**Nup107, Nuclear pore complex protein Nup107 in Rattus norvegicus**

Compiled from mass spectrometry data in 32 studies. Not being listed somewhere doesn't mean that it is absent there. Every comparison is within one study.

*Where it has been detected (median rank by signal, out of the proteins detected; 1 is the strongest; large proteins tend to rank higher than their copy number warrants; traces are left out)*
heart primordium — no. 930 of 7200 (1 study)
R28 cells — no. 780 of 4200 (1 study)
primitive heart tube — no. 1300 of 7100 (1 study)
INS-1 832/13 cells — no. 970 of 3200 (1 study)
spermatocytes — no. 1400 of 4300 (1 study)
thymus — no. 1400 of 3800 (1 study)
Sertoli cells — no. 1700 of 4400 (1 study)
INS-1 cells — no. 1800 of 5000 (1 study)
RCS cells — no. 1500 of 3400 (1 study)
INS-1E cells — no. 2800 of 10000 (1 study)
neurointermediate lobe of pituitary — no. 2400 of 7400 (2 studies, 1900 to 3000)
spermatids — no. 1900 of 4200 (1 study)
lateral septum — no. 1800 of 3800 (1 study)
oligodendrocyte precursor cells — no. 1800 of 3400 (1 study)
lung — no. 3100 of 7600 (2 studies, 3000 to 3100)
hippocampus — no. 3300 of 8500 (2 studies, 2600 to 3900)
astrocytes — no. 2200 of 3700 (1 study)
bone marrow mesenchymal stromal cells — no. 3200 of 7300 (1 study)
NR8383 cells — no. 3000 of 6000 (1 study)
PC12 cells — no. 2400 of 3600 (1 study)
prostate — no. 2700 of 3900 (1 study)
heart — no. 3500 of 6500 (2 studies, 3300 to 3700)
glomerulus — no. 3500 of 6200 (1 study)
atrial cardiomyocytes — no. 3000 of 4400 (1 study)
left atrium — no. 3500 of 5600 (1 study)
trigeminal ganglion — no. 3200 of 4800 (1 study)
right atrium — no. 3600 of 5700 (1 study)
kidney tubules — no. 3700 of 5900 (1 study)
testis — no. 3600 of 5600 (1 study)
frontal cortex — no. 4100 of 6700 (1 study)
cultured neuronal cells — no. 4100 of 6300 (1 study)
spinal cord — no. 4500 of 6600 (3 studies, 1900 to 4900)

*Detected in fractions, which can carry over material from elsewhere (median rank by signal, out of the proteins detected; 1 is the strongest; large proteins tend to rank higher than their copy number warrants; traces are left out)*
INS-1E cells, nucleus — no. 360 of 9300 (1 study)

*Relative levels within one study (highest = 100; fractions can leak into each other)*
fractions of INS-1E cells: nucleus 100, whole 5, cytoplasm 1, membranes 1

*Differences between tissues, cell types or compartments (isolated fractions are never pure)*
cytoplasm vs total lysate, in Rattus norvegicus INS-1E cells: 6.8x lower (n=3)
membrane fraction vs total lysate, in Rattus norvegicus INS-1E cells: 14x lower (n=3)
nucleus vs total lysate, in Rattus norvegicus INS-1E cells: 20x higher (n=3)
right atrium vs right ventricle, in heart tissue of rats: 1.8x higher (n=3)
leg muscle vs kidney, in Rattus norvegicus: 2.3x higher (n=4)